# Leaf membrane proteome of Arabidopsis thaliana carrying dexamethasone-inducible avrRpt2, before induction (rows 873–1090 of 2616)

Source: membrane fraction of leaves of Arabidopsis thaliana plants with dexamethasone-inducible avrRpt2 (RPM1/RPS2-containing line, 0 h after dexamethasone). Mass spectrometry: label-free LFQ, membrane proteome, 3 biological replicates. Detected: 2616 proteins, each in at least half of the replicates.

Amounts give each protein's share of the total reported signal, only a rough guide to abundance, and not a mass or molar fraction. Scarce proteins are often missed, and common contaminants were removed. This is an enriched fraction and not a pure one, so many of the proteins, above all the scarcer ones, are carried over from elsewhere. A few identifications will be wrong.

gene_name	protein_name	amount (%)	found_in	usual_location
PATL3	Patellin-3	0.015	3/3	membrane and cytoplasm
GSH2	Glutathione synthetase, chloroplastic	0.015	3/3	plastid and chloroplast
AT4G00860.1	Protein of unknown function (DUF1138)	0.015	3/3	
GLYK	D-glycerate 3-kinase, chloroplastic	0.015	3/3	plastid and chloroplast
PPC3-1.2	Probable protein phosphatase 2C 20	0.015	3/3	
SAHH2	Adenosylhomocysteinase 2	0.015	3/3	
TOM2A	Tobamovirus multiplication protein 2A	0.015	3/3	vacuole
PDH-E1 BETA	Pyruvate dehydrogenase E1 component subunit beta-2, chloroplastic	0.015	3/3	plastid and chloroplast
YchF1	Obg-like ATPase 1	0.015	3/3	cytoplasm and cytosol
HEMB1	Delta-aminolevulinic acid dehydratase 1, chloroplastic	0.014	3/3	plastid and chloroplast
CSP2	Cold shock protein 2	0.014	3/3	cytoplasm and nucleus
HSP70-10	Heat shock 70 kDa protein 10, mitochondrial	0.014	3/3	mitochondrion
At5g02160	unknown protein	0.014	3/3	
LTPG13	Non-specific lipid transfer protein GPI-anchored 13	0.014	3/3	cell membrane
PED1	3-ketoacyl-CoA thiolase 2, peroxisomal	0.014	3/3	peroxisome and glyoxysome
At5g39410	Probable mitochondrial saccharopine dehydrogenase-like oxidoreductase At5g39410	0.014	3/3	mitochondrion
At5g14910	Heavy metal transport/detoxification superfamily protein	0.014	3/3	
POT3	Potassium transporter 3	0.014	3/3	cell membrane
MDAR4	Monodehydroascorbate reductase 4, peroxisomal	0.014	3/3	peroxisome
CHLM	Magnesium protoporphyrin IX methyltransferase, chloroplastic	0.014	3/3	plastid and chloroplast
At1g04430	Probable methyltransferase PMT8	0.014	3/3	Golgi
CPN10	10 kDa chaperonin, mitochondrial	0.014	3/3	mitochondrion
RHD3	Protein ROOT HAIR DEFECTIVE 3	0.014	3/3	endoplasmic reticulum and Golgi
At1g64500	Glutaredoxin family protein	0.014	3/3	
RPL31C	Large ribosomal subunit protein eL31x	0.014	3/3	
TIC40	Protein TIC 40, chloroplastic	0.014	3/3	plastid and chloroplast
CCT1	T-complex protein 1 subunit alpha	0.014	3/3	cytoplasm
At4g37300	maternal effect embryo arrest 59	0.014	3/3	
RPL7D	Large ribosomal subunit protein uL30w	0.014	3/3	
ACLA-3	ATP-citrate synthase alpha chain protein 3	0.014	3/3	cytoplasm and cytosol
APXS	L-ascorbate peroxidase S, chloroplastic/mitochondrial	0.014	3/3	mitochondrion and plastid
RICE1	Protein RISC-INTERACTING CLEARING 3'-5' EXORIBONUCLEASE 1	0.014	3/3	cytoplasm
GRF8	14-3-3-like protein G-BOX factor 14 kappa	0.014	3/3	nucleus and cytoplasm
At1g48610	Putative DNA-binding protein At1g48610	0.014	3/3	nucleus
At3g24170	Glutathione reductase, cytosolic	0.014	3/3	cytoplasm
VAMP713	Vesicle-associated membrane protein 713	0.014	3/3	vacuole and prevacuolar compartment membrane
At1g60710	Probable aldo-keto reductase 4	0.014	3/3	
HMGB2/HMGB3	High mobility group B protein 2	0.014	2/3	nucleus and cytoplasm
SEC31B	Protein transport protein SEC31 homolog B	0.014	3/3	Golgi and endoplasmic reticulum
accD	Acetyl-coenzyme A carboxylase carboxyl transferase subunit beta, chloroplastic	0.014	3/3	plastid and chloroplast
CPN10-2	10 kDa chaperonin 2, chloroplastic	0.014	3/3	plastid and chloroplast
TIF3B1	Eukaryotic translation initiation factor 3 subunit B	0.014	3/3	cytoplasm
SDP6	Glycerol-3-phosphate dehydrogenase SDP6, mitochondrial	0.014	3/3	mitochondrion
ADG2	Glucose-1-phosphate adenylyltransferase large subunit 1, chloroplastic	0.014	3/3	plastid and chloroplast
SIR	Assimilatory sulfite reductase (ferredoxin), chloroplastic	0.014	3/3	plastid and chloroplast
At3g03100	Probable NADH dehydrogenase [ubiquinone] 1 alpha subcomplex subunit 12	0.014	3/3	mitochondrion
CLPP5	ATP-dependent Clp protease proteolytic subunit 5, chloroplastic	0.014	3/3	plastid and chloroplast
SMT2	24-methylenesterol C-methyltransferase 2	0.014	3/3	
RPN6	26S proteasome non-ATPase regulatory subunit 11 homolog	0.014	3/3	
PP2AA1	Serine/threonine-protein phosphatase 2A 65 kDa regulatory subunit A alpha isoform	0.013	3/3	cytoplasm and cytosol
AT5G08060.1	unknown protein	0.013	3/3	
At2g21160	Translocon-associated protein subunit alpha	0.013	3/3	endoplasmic reticulum
CXE12	Probable carboxylesterase 12	0.013	3/3	
TRXM2	Thioredoxin M2, chloroplastic	0.013	3/3	plastid and chloroplast
RH11	DEAD-box ATP-dependent RNA helicase 11	0.013	3/3	
RGGB	RGG repeats nuclear RNA binding protein B	0.013	3/3	nucleus and cytoplasm
PGM2	Probable 2,3-bisphosphoglycerate-independent phosphoglycerate mutase 2	0.013	3/3	cytoplasm
GASA14	Gibberellin-regulated protein 14	0.013	3/3	secreted
RABE1D	Ras-related protein RABE1d	0.013	3/3	Golgi and cell membrane
FDH	3-ketoacyl-CoA synthase 10	0.013	3/3	endoplasmic reticulum
AIP1-2	Actin-interacting protein 1-2	0.013	3/3	
NTR2	Thioredoxin reductase 2	0.013	3/3	cytoplasm and mitochondrion
PURA1	Transcription factor Pur-alpha 1	0.013	3/3	nucleus
SDH6	Succinate dehydrogenase subunit 6, mitochondrial	0.013	3/3	mitochondrion
JAL33	Jacalin-related lectin 33	0.013	3/3	
TUBB7	Tubulin beta-7 chain	0.013	3/3	cytoplasm and cytoskeleton
BG2	Glucan endo-1,3-beta-glucosidase, acidic isoform	0.013	3/3	endoplasmic reticulum and secreted
At4g09670	Uncharacterized oxidoreductase At4g09670	0.013	3/3	
At2g34585	unknown protein	0.013	3/3	
RABA2C	Ras-related protein RABA2c	0.013	3/3	endosome membrane and Golgi
HSP70-17	Heat shock 70 kDa protein 17	0.013	3/3	endoplasmic reticulum
TOC33	Translocase of chloroplast 33, chloroplastic	0.013	3/3	plastid and chloroplast
At5g24690	Protein of unknown function (DUF3411)	0.013	3/3	
At1g29670	GDSL esterase/lipase At1g29670	0.013	3/3	secreted
RBL15	Rhomboid-like protein 15	0.013	3/3	membrane
PGMP	Phosphoglucomutase, chloroplastic	0.013	3/3	plastid and chloroplast
At2g40660	Nucleic acid-binding, OB-fold-like protein	0.013	3/3	
HSP90-6	Heat shock protein 90-6, mitochondrial	0.013	3/3	mitochondrion
AT3G61820.1	Eukaryotic aspartyl protease family protein	0.013	3/3	
OEP163	Outer envelope pore protein 16-3, chloroplastic/mitochondrial	0.013	3/3	plastid and chloroplast
LACS4	Long chain acyl-CoA synthetase 4	0.013	3/3	
CALS12	Callose synthase 12	0.013	3/3	cell membrane
RPS12C	Small ribosomal subunit protein eS12y	0.013	3/3	
AT5G37780.1	calmodulin 1	0.013	3/3	
PNSL5	Photosynthetic NDH subunit of lumenal location 5, chloroplastic	0.013	3/3	plastid and chloroplast
SBP1	Selenium-binding protein 1	0.013	3/3	
RPP2D	Large ribosomal subunit protein P2w	0.013	3/3	
At1g27090	glycine-rich protein	0.013	3/3	
PRXIIB	Peroxiredoxin-2B	0.013	3/3	cytoplasm
At1g22280	Probable protein phosphatase 2C 9	0.013	3/3	nucleus
CBR1	NADH--cytochrome b5 reductase 1	0.012	3/3	mitochondrion
TIF3H1	Eukaryotic translation initiation factor 3 subunit H	0.012	3/3	cytoplasm
SPDSYN2	Spermidine synthase 2	0.012	3/3	
At1g54220	Dihydrolipoyllysine-residue acetyltransferase component 3 of pyruvate dehydrogenase complex, mitochondrial	0.012	3/3	mitochondrion
CSP1	Cold shock protein 1	0.012	3/3	nucleus and cytoplasm
RABD2B	Ras-related protein RABD2b	0.012	3/3	Golgi
At3g62120	Proline--tRNA ligase, cytoplasmic	0.012	3/3	cytoplasm and cytosol
CYS6	Cysteine proteinase inhibitor 6	0.012	3/3	secreted
SYP122	Syntaxin-122	0.012	3/3	membrane
PBD1	Proteasome subunit beta type-2-A	0.012	3/3	cytoplasm and nucleus
At5g11420	BIIDXI-like protein At5g11420	0.012	3/3	secreted and cell wall
RPL13AD	Large ribosomal subunit protein uL13w	0.012	3/3	
PDIL2-3	Protein disulfide-isomerase 2-3	0.012	3/3	endoplasmic reticulum
SCAMP4	Secretory carrier-associated membrane protein 4	0.012	3/3	cell membrane and cytoplasmic vesicle
FIB1	rRNA 2'-O-methyltransferase fibrillarin 1	0.012	3/3	nucleus and nucleolus
GAMMACA1	Gamma carbonic anhydrase 1, mitochondrial	0.012	3/3	mitochondrion
NAD7	NADH dehydrogenase [ubiquinone] iron-sulfur protein 2	0.012	3/3	mitochondrion
CLMP1	Protein CLMP1	0.012	3/3	cytoplasm
BASS2	Sodium/pyruvate cotransporter BASS2, chloroplastic	0.012	3/3	membrane and plastid
At2g38000	chaperone protein dnaJ-related	0.012	3/3	
rps19	Small ribosomal subunit protein uS19c	0.012	3/3	plastid and chloroplast
PIP1-1	Aquaporin PIP1-1	0.012	3/3	cell membrane
rpl20	Large ribosomal subunit protein bL20c	0.012	3/3	plastid and chloroplast
HOP2	Hsp70-Hsp90 organizing protein 2	0.012	3/3	cytoplasm and nucleus
SUMO1	Small ubiquitin-related modifier 1	0.012	3/3	nucleus and cytoplasm
MPA1	Puromycin-sensitive aminopeptidase	0.012	3/3	
At1g30630	Coatomer subunit epsilon-1	0.012	3/3	cytoplasm and Golgi
PYR1	Abscisic acid receptor PYR1	0.012	3/3	cytoplasm and cytosol
At1g54780	UPF0603 protein At1g54780, chloroplastic	0.012	3/3	plastid and chloroplast
ASP2	Aspartate aminotransferase, cytoplasmic isozyme 1	0.012	3/3	cytoplasm
PSAK	Photosystem I reaction center subunit psaK, chloroplastic	0.012	3/3	plastid and chloroplast
STR16	Thiosulfate sulfurtransferase 16, chloroplastic	0.012	3/3	plastid and chloroplast
KAB1	Probable voltage-gated potassium channel subunit beta	0.012	3/3	
PURA	Adenylosuccinate synthetase, chloroplastic	0.012	3/3	plastid and chloroplast
RD29A	Low-temperature-induced 78 kDa protein	0.012	3/3	cytoplasm
CBBY	CBBY-like protein	0.012	3/3	plastid and chloroplast
AT1G67350	unknown protein	0.012	3/3	
AT1G74910.2	ADP-glucose pyrophosphorylase family protein	0.012	3/3	
XYLA	Xylose isomerase	0.012	3/3	
At3g23450	unknown protein	0.012	3/3	
CLC-A/CLC-B	Chloride channel protein CLC-a	0.012	3/3	membrane
AT1G21080	DNAJ heat shock N-terminal domain-containing protein	0.012	3/3	
AT4G31340	myosin heavy chain-related	0.012	3/3	
MSBP2	Membrane steroid-binding protein 2	0.012	3/3	cell membrane
CCT5	T-complex protein 1 subunit epsilon	0.012	3/3	cytoplasm
At5g47890	NADH dehydrogenase [ubiquinone] 1 alpha subcomplex subunit 2	0.012	3/3	mitochondrion
OMT1	Flavone 3'-O-methyltransferase 1	0.012	3/3	cytoplasm and nucleus
CAD7	Cinnamyl alcohol dehydrogenase 7	0.012	3/3	
RPT2	Root phototropism protein 2	0.012	3/3	
PIN1	Peptidyl-prolyl cis-trans isomerase Pin1	0.012	3/3	
ALATS	Alanine--tRNA ligase	0.012	3/3	mitochondrion and cytoplasm
At4g29480	Mitochondrial ATP synthase subunit G protein	0.012	3/3	
TOM40-1	Mitochondrial import receptor subunit TOM40-1	0.012	3/3	mitochondrion
PRF2	Profilin-2	0.011	3/3	cytoplasm and cytoskeleton
WEB1	Protein WEAK CHLOROPLAST MOVEMENT UNDER BLUE LIGHT 1	0.011	3/3	cytoplasm
FER	Receptor-like protein kinase FERONIA	0.011	3/3	cell membrane
At2g35410	RNA-binding (RRM/RBD/RNP motifs) family protein	0.011	3/3	
AT1G18070	Translation elongation factor EF1A/initiation factor IF2gamma family protein	0.011	3/3	
RABA1A	Ras-related protein RABA1a	0.011	3/3	cell membrane
THI1	Thiamine thiazole synthase, chloroplastic	0.011	3/3	plastid and chloroplast
At3g17020	Adenine nucleotide alpha hydrolases-like superfamily protein	0.011	3/3	
At4g15545	Uncharacterized protein At4g15545	0.011	3/3	
At5g24490	30S ribosomal protein, putative	0.011	3/3	
petB	Cytochrome b6	0.011	3/3	plastid and chloroplast
GRXC4	Glutaredoxin-C4	0.011	3/3	cytoplasm
STIC2	Nucleoid-associated protein At2g24020, chloroplastic	0.011	3/3	plastid and chloroplast
RPL39A	Large ribosomal subunit protein eL39z/eL39x	0.011	3/3	
RABF1	Ras-related protein RABF1	0.011	3/3	early endosome membrane and endosome membrane
GDI2	Guanosine nucleotide diphosphate dissociation inhibitor 2	0.011	3/3	
MAP65-1	65-kDa microtubule-associated protein 1	0.011	3/3	nucleus and cytoplasm
TIF3D1	Eukaryotic translation initiation factor 3 subunit D	0.011	3/3	cytoplasm
IAR4	Pyruvate dehydrogenase E1 component subunit alpha-2, mitochondrial	0.011	3/3	mitochondrion
At4g18030	Probable methyltransferase PMT14	0.011	3/3	Golgi
XTH4	Xyloglucan endotransglucosylase/hydrolase protein 4	0.011	3/3	secreted and cell wall
GPX6	Probable phospholipid hydroperoxide glutathione peroxidase 6, mitochondrial	0.011	3/3	mitochondrion
AT2G34560	P-loop containing nucleoside triphosphate hydrolases superfamily protein	0.011	3/3	
PCS1	Glutathione gamma-glutamylcysteinyltransferase 1	0.011	3/3	
LRR-RLK	Probable leucine-rich repeat receptor-like serine/threonine-protein kinase At3g14840	0.011	3/3	cell membrane
At3g12260	NADH dehydrogenase [ubiquinone] 1 alpha subcomplex subunit 6	0.011	3/3	mitochondrion
RPS31	Small ribosomal subunit protein bTHXc	0.011	3/3	plastid and chloroplast
RABG3E	Ras-related protein RABG3e	0.011	3/3	cell membrane
HTR2/HTR4	Histone H3.1	0.011	3/3	nucleus and chromosome
At4g34950	Major facilitator superfamily protein	0.011	3/3	
HS1	Stress-response A/B barrel domain-containing protein HS1	0.011	3/3	
UGP1	UTP--glucose-1-phosphate uridylyltransferase 1	0.011	3/3	cytoplasm
At5g16010	3-oxo-5-alpha-steroid 4-dehydrogenase family protein	0.011	3/3	
At1g66100	Probable thionin-2.4	0.011	3/3	secreted
MET1	Protein MET1, chloroplastic	0.011	3/3	plastid and chloroplast
PAA1	Proteasome subunit alpha type-6-A	0.011	3/3	cytoplasm and nucleus
GDPDL4	Glycerophosphodiester phosphodiesterase GDPDL4	0.011	3/3	cell membrane
CALS9	Callose synthase 9	0.011	3/3	cell membrane
CYC1-1	Cytochrome c1 1, heme protein, mitochondrial	0.011	3/3	mitochondrion
ALPHA-ADR/ALPHAC-AD	AP-2 complex subunit alpha-1	0.01	3/3	membrane and coated pit
At4g20150	unknown protein	0.01	3/3	
SFP1	Sugar transporter ERD6-like 17	0.01	3/3	membrane
RABG3C	Ras-related protein RABG3c	0.01	3/3	cell membrane
At4g12980	Cytochrome b561 and DOMON domain-containing protein At4g12980	0.01	3/3	membrane
PER12	Peroxidase 12	0.01	3/3	secreted and vacuole
NTF2B	Nuclear transport factor 2B	0.01	3/3	cytoplasm and nucleus
At5g19240	Uncharacterized GPI-anchored protein At5g19240	0.01	3/3	cell membrane
CBSDUF2	DUF21 domain-containing protein At4g14230	0.01	3/3	membrane
AT5G19820.1	ARM repeat superfamily protein	0.01	3/3	
At3g08740	elongation factor P (EF-P) family protein	0.01	3/3	
RPL18	Large ribosomal subunit protein uL18c	0.01	3/3	plastid and chloroplast
ACA10	Calcium-transporting ATPase 10, plasma membrane-type	0.01	3/3	membrane
At3g51890	Clathrin light chain 3	0.01	3/3	cytoplasmic vesicle membrane and membrane
TOM2AH1	Tetraspanin-20	0.01	3/3	membrane and vacuole
UCRQ-2/UCRQ-1	Cytochrome b-c1 complex subunit 8-2, mitochondrial	0.01	3/3	mitochondrion
PAP8	Probable plastid-lipid-associated protein 8, chloroplastic	0.01	3/3	plastid and chloroplast
ATS3A	Embryo-specific protein ATS3A	0.01	3/3	secreted
BSK7	Serine/threonine-protein kinase BSK7	0.01	3/3	cell membrane
At5g48380	Probably inactive leucine-rich repeat receptor-like protein kinase At5g48380	0.01	3/3	cell membrane
RPL5B	Large ribosomal subunit protein uL18y	0.01	3/3	cytoplasm and nucleus
RNJ	Ribonuclease J	0.01	3/3	plastid and chloroplast
PLDGAMMA1	Phospholipase D gamma 1	0.01	3/3	cytoplasm and membrane
NPF2.10	Protein NRT1/ PTR FAMILY 2.10	0.01	3/3	cell membrane
SFR2	Galactolipid galactosyltransferase SFR2, chloroplastic	0.01	3/3	plastid and chloroplast
GSNAP	Gamma-soluble NSF attachment protein	0.0099	3/3	membrane
At5g16150	Plastidic glucose transporter 4	0.0099	3/3	plastid and chloroplast
OST1B	Dolichyl-diphosphooligosaccharide--protein glycosyltransferase subunit 1B	0.0099	3/3	endoplasmic reticulum
ADK2	Adenylate kinase 3	0.0099	3/3	cytoplasm
TIC214	Protein TIC 214	0.0099	3/3	plastid and chloroplast
PYRB	Aspartate carbamoyltransferase, chloroplastic	0.0099	3/3	plastid and chloroplast
AT2G26740.1	soluble epoxide hydrolase	0.0098	3/3	
RPN8A/RPN8B	26S proteasome non-ATPase regulatory subunit 7 homolog A	0.0098	3/3	
PUMP1	Mitochondrial uncoupling protein 1	0.0098	3/3	mitochondrion
DAP	LL-diaminopimelate aminotransferase, chloroplastic	0.0098	3/3	plastid and chloroplast
At3g22845	Transmembrane emp24 domain-containing protein p24beta3	0.0097	3/3	Golgi